serS1 Serine--tRNA ligase in Clostridioides difficile [Q18C97]

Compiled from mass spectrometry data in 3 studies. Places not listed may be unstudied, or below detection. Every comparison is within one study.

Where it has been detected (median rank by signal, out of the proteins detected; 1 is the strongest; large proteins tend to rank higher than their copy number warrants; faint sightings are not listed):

- cultured cells (Clostridioides difficile with Agathobacter rectalis): rank 160 of 1700 (1 study)
- cultured cells: rank 340 of 1600 (3 studies, 140 to 360)

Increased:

- co-culture with Agathobacter rectalis vs mono-culture — Clostridioides difficile 630 grown anaerobically in mGAM medium — 2.8x (n=4)